**Homo sapiens ZNF174 Zinc finger protein 174**

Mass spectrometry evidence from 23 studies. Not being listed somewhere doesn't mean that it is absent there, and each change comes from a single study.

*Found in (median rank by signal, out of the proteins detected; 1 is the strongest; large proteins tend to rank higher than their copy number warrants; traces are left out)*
• HFFF-TERT fibroblasts (Homo sapiens with human cytomegalovirus)  #3400 of 7300 (1 study)
• D283 Med cells  #6000 of 9600 (1 study)
• HCT116 cells  #6600 of 11000 (1 study)
• lymphoma cell lines  #6300 of 9100 (1 study)

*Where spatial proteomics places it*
• nucleus  NCI-H1975 cells, NCI-H727 cells
• nucleoplasm  HEK293 cells
• nucleus, including speckles  MCF7 cells
• nucleus, including nucleolus  NCI-H322 cells

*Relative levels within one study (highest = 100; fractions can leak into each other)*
• MCF7 cells 100, CAL-51 cells 91, T47D cells 80, HCC1419 cells 72, down to BT-20 cells 48

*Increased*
• human DLD-1 colorectal cancer cells; WEHI-092 (10 µM, 6 h) vs DMSO: 1.9x (n=5)
• human DLD-1 colorectal adenocarcinoma cells; WEHI-092 (6 h) vs DMSO: 1.9x (n=5)
• human Ff-I01 iPSCs differentiated into hepatocyte-like cells in 2D culture; day 4 of differentiation vs day 0 iPSCs: 1.8x (n=2)
• human Ff-I01 iPSCs differentiated into hepatocyte-like cells in 2D culture; day 7 of differentiation vs day 0 iPSCs: 2.6x (n=3)
• human Ff-I01 iPSCs differentiated into hepatocyte-like cells in 2D culture; day 9 of differentiation vs day 0 iPSCs: 2.6x (n=3)
• human Ff-I01 iPSCs differentiated into hepatocyte-like cells in 2D culture; day 11 of differentiation vs day 0 iPSCs: 2.5x (n=3)
• human Ff-I01 iPSCs differentiated into hepatocyte-like cells in 2D culture; day 13 of differentiation vs day 0 iPSCs: 2.3x (n=3)

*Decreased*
• primary B cells isolated from human peripheral blood and cultured; EBV infection (2 days) vs uninfected: 1.7x (n=3)
• primary B cells isolated from human peripheral blood and cultured; EBV infection (4 days) vs uninfected: 2.1x (n=3)
• primary B cells isolated from human peripheral blood and cultured; EBV infection (7 days) vs uninfected: 1.8x (n=3)
• primary B cells isolated from human peripheral blood and cultured; EBV infection (14 days) vs uninfected: 1.8x (n=3)
• primary B cells isolated from human peripheral blood and cultured; EBV infection (28 days) vs uninfected: 2.2x (n=3)
• H9 human embryonic stem cells differentiating into induced neurons by NGN2 induction; day 2 vs day 0 of neuronal differentiation: 1.5x (n=2)
• H9 human embryonic stem cells differentiating into induced neurons by NGN2 induction; day 4 vs day 0 of neuronal differentiation: 1.3x (n=2)
• H9 human embryonic stem cells differentiating into induced neurons by NGN2 induction; day 6 vs day 0 of neuronal differentiation: 1.4x (n=2)
• immortalized human KM155C25 skeletal muscle satellite cells; differentiation day 3 (72 h) vs proliferating myoblasts (day -1): 1.3x (n=3)
• immortalized human KM155C25 skeletal muscle satellite cells; differentiation day 4 (96 h) vs proliferating myoblasts (day -1): 1.6x (n=3)

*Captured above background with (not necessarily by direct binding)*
• streptavidin pull-downs from human HEK293 cells; EHMT2-BirA*Flag pull-down vs BirA*Flag alone: 4.3x (n=3)
• anti-GFP pull-downs from nuclear extracts of human K562 cells; GFP-LSD1 pull-down vs control pull-down: quantified only in GFP-LSD1 (n=3)
• streptavidin pull-downs of biotinylated proteins from human MRC-5/hTERT lung fibroblasts expressing TurboID fusions; IRF9-TurboID vs TurboID-GFP, both with IFN-α2 for 120 min: quantified only in IRF9 120 min (n=3)
• neutravidin pull-downs of biotinylated proteins from human NB4 cells expressing BirA ligase; C/EBPα p42-BirA vs BirA alone: 3.9x (n=8)
• neutravidin pull-downs of biotinylated proteins from human NB4 cells expressing BirA ligase; C/EBPα p30-BirA vs BirA alone: 3.6x (n=4)
• human NCI-H69 small cell lung cancer cells; EZH2 ProtA-TurboID vs IgG control, after DMSO: 2.3x (n=3)
• streptavidin pull-downs after antibody-targeted ProtA-Turbo biotinylation in human U937 cells; H3K9me3-targeted ProtA-Turbo vs IgG-targeted control: quantified only in H3K9me3 targeted (n=3)

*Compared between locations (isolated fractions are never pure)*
• Homo sapiens CD4+ T cells; nucleus vs cytosol, resting cells: 5.8x higher (n=3)

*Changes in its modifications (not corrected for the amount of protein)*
• S174 phosphorylation (Q15697): human SW-480 colorectal adenocarcinoma cells; LB-100 (4 µM, 12 h) vs untreated: 2x lower (n=4)
• S188 phosphorylation (Q15697): human BL-2 Burkitt lymphoma cells; 30 min anti-IgM stimulation vs unstimulated, both with DMSO solvent: 1.3x lower (n=2)
• S239 phosphorylation (Q15697): human MIA PaCa-2 cells; 10% serum (10 min) vs untreated: 9.7x higher (n=4)
• S266 phosphorylation (Q15697): human BL-2 Burkitt lymphoma cells; 30 min anti-IgM stimulation vs unstimulated, both with DMSO solvent: 1.5x lower (n=2)
• S287 phosphorylation (Q15697): human BL-2 Burkitt lymphoma cells; 30 min anti-IgM stimulation vs unstimulated, both with DMSO solvent: 2.6x lower (n=2)
• T165 phosphorylation (Q15697): human ML-1 cells; 10% serum (10 min) vs untreated: 1.5x higher (n=4)